# Negative-mode lipids and fatty acids in liver of healthy chow-fed cynomolgus macaques

Liver was taken from aged male cynomolgus macaques (Macaca fascicularis) kept on a standard low-fat chow diet as healthy controls. It was analysed by targeted lipidomics in negative ion mode, which covers phospholipids, lysophospholipids, free fatty acids and a few eicosanoids. Peak areas from such targeted assays depend on how well each compound ionizes, so they rank signal rather than true amount across lipid classes.

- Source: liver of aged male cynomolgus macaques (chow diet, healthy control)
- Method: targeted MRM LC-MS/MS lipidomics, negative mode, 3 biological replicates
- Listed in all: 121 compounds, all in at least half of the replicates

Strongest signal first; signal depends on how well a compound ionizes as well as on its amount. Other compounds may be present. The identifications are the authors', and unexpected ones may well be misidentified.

{"Rank": 1, "Name": "LPC 16:0/0:0"}
{"Rank": 2, "Name": "PE 16:0_18:2"}
{"Rank": 3, "Name": "LPC 18:0/0:0"}
{"Rank": 4, "Name": "FA 20:4"}
{"Rank": 5, "Name": "PE 22:6/16:0"}
{"Rank": 6, "Name": "FA 18:0"}
{"Rank": 7, "Name": "PE 16:0_18:1"}
{"Rank": 8, "Name": "PE 20:4_18:0"}
{"Rank": 9, "Name": "FA 8:0"}
{"Rank": 10, "Name": "PE 22:6/18:0"}
{"Rank": 11, "Name": "FA 16:0"}
{"Rank": 12, "Name": "PC 18:0/18:1"}
{"Rank": 13, "Name": "FA 5:0"}
{"Rank": 14, "Name": "FA 20:5"}
{"Rank": 15, "Name": "FA 18:2"}
{"Rank": 16, "Name": "PE 16:0/20:3"}
{"Rank": 17, "Name": "FA 10:0"}
{"Rank": 18, "Name": "PC 16:0/20:3"}
{"Rank": 19, "Name": "PI 18:0_20:4"}
{"Rank": 20, "Name": "PG 16:0_18:1"}
{"Rank": 21, "Name": "PI 18:2_18:0"}
{"Rank": 22, "Name": "FA 18:1"}
{"Rank": 23, "Name": "FA 13:0"}
{"Rank": 24, "Name": "FA 6:0"}
{"Rank": 25, "Name": "PS 18:2_18:2"}
{"Rank": 26, "Name": "FA 12:0"}
{"Rank": 27, "Name": "FA 17:0"}
{"Rank": 28, "Name": "PE 18:0/18:3"}
{"Rank": 29, "Name": "FA 4:0"}
{"Rank": 30, "Name": "FA 14:0"}
{"Rank": 31, "Name": "PE 18:2/18:2"}
{"Rank": 32, "Name": "PE 16:1/16:0"}
{"Rank": 33, "Name": "PC 16:0/18:3"}
{"Rank": 34, "Name": "PI 18:0_20:3"}
{"Rank": 35, "Name": "TXB3"}
{"Rank": 36, "Name": "FA 15:0"}
{"Rank": 37, "Name": "FA 16:1"}
{"Rank": 38, "Name": "LPE 0:0/18:1"}
{"Rank": 39, "Name": "PE 18:1/20:4"}
{"Rank": 40, "Name": "PE 16:1_18:2"}
{"Rank": 41, "Name": "PG 18:2_18:0"}
{"Rank": 42, "Name": "PG 18:1/16:1"}
{"Rank": 43, "Name": "PS 16:0_20:4"}
{"Rank": 44, "Name": "FA 20:3"}
{"Rank": 45, "Name": "LPC 20:3"}
{"Rank": 46, "Name": "PG 18:2_16:0"}
{"Rank": 47, "Name": "FA 20:2"}
{"Rank": 48, "Name": "PE 16:0/20:5"}
{"Rank": 49, "Name": "FA 18:3"}
{"Rank": 50, "Name": "PC 16:0/14:0"}
{"Rank": 51, "Name": "PC 18:0/18:3"}
{"Rank": 52, "Name": "FA 17:1"}
{"Rank": 53, "Name": "LPC 20:4"}
{"Rank": 54, "Name": "PI 16:0_20:4"}
{"Rank": 55, "Name": "PG 16:0_20:2"}
{"Rank": 56, "Name": "PS 18:0_20:4"}
{"Rank": 57, "Name": "PE 18:2/20:4"}
{"Rank": 58, "Name": "PC 16:0/20:2"}
{"Rank": 59, "Name": "PC 18:0/20:2"}
{"Rank": 60, "Name": "9,10-DiHOME"}
{"Rank": 61, "Name": "PC 18:0/14:1"}
{"Rank": 62, "Name": "PE 18:0/20:5"}
{"Rank": 63, "Name": "FA 22:5"}
{"Rank": 64, "Name": "PC 16:1_18:0"}
{"Rank": 65, "Name": "FA 24:6"}
{"Rank": 66, "Name": "PI 16:0_16:0"}
{"Rank": 67, "Name": "FA 22:4"}
{"Rank": 68, "Name": "PE 16:0_18:0"}
{"Rank": 69, "Name": "PC 16:1_18:1"}
{"Rank": 70, "Name": "PE 16:0/22:4"}
{"Rank": 71, "Name": "PS 22:6_16:0"}
{"Rank": 72, "Name": "PG 18:0_18:1"}
{"Rank": 73, "Name": "LPI 14:1"}
{"Rank": 74, "Name": "FA 16:2"}
{"Rank": 75, "Name": "PE 18:1/16:1"}
{"Rank": 76, "Name": "PC 14:0/18:1"}
{"Rank": 77, "Name": "PC 20:3_18:1"}
{"Rank": 78, "Name": "PE 18:3_18:1"}
{"Rank": 79, "Name": "FA 20:1"}
{"Rank": 80, "Name": "PI 16:0_20:2"}
{"Rank": 81, "Name": "PS 20:4_18:2"}
{"Rank": 82, "Name": "PC 20:5_18:0"}
{"Rank": 83, "Name": "PS 18:1_20:4"}
{"Rank": 84, "Name": "PC 18:2/20:2"}
{"Rank": 85, "Name": "FA 24:5"}
{"Rank": 86, "Name": "PE 20:5_18:1"}
{"Rank": 87, "Name": "PC 18:2/20:3"}
{"Rank": 88, "Name": "PE 20:2_16:0"}
{"Rank": 89, "Name": "PC 20:4_16:1"}
{"Rank": 90, "Name": "LPE 18:3"}
{"Rank": 91, "Name": "FA 24:4"}
{"Rank": 92, "Name": "PE 18:2/18:3"}
{"Rank": 93, "Name": "PGE3"}
{"Rank": 94, "Name": "PE 20:1_16:0"}
{"Rank": 95, "Name": "LPE 14:0"}
{"Rank": 96, "Name": "9,10-EpOME"}
{"Rank": 97, "Name": "PE 14:0/18:1"}
{"Rank": 98, "Name": "12,13-EpOME"}
{"Rank": 99, "Name": "LPE 20:2"}
{"Rank": 100, "Name": "PC 20:1_18:2"}
{"Rank": 101, "Name": "LPE 0:0/20:1"}
{"Rank": 102, "Name": "PI 16:0_22:6"}
{"Rank": 103, "Name": "PI 16:0_22:4"}
{"Rank": 104, "Name": "PA 18:1_20:0"}
{"Rank": 105, "Name": "PS 18:1_22:6"}
{"Rank": 106, "Name": "FA 22:6"}
{"Rank": 107, "Name": "PC 18:1/20:5"}
{"Rank": 108, "Name": "PC 18:2/20:5"}
{"Rank": 109, "Name": "PS 20:4_20:0"}
{"Rank": 110, "Name": "PI 18:1_20:4"}
{"Rank": 111, "Name": "11,12-EET"}
{"Rank": 112, "Name": "12-HETE"}
{"Rank": 113, "Name": "PGE2"}
{"Rank": 114, "Name": "PE 20:2/20:4"}
{"Rank": 115, "Name": "11-HETE"}
{"Rank": 116, "Name": "PE 22:0/18:1"}
{"Rank": 117, "Name": "TXB2"}
{"Rank": 118, "Name": "PS 12:0_20:3"}
{"Rank": 119, "Name": "LPA 16:0"}
{"Rank": 120, "Name": "15-OxoETE"}
{"Rank": 121, "Name": "LXB4"}

Lysophosphatidylcholines (16:0 and 18:0) and phosphatidylethanolamines, especially PE 16:0_18:2, carry the strongest signals. Arachidonic acid (FA 20:4) is the most prominent free fatty acid, ahead of stearic and palmitic acids. Eicosanoids such as 12-HETE, PGE2 and TXB2 sit at the low end.